**LOC100790622, Fe2OG dioxygenase domain-containing protein, Glycine max**

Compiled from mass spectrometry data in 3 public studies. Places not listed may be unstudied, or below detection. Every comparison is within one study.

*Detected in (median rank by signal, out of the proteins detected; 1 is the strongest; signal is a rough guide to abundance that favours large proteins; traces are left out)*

  radicle; no. 840 of 3100 (1 study)
  root; no. 1500 of 5500 (1 study)
  leaf; no. 2800 of 7200 (1 study)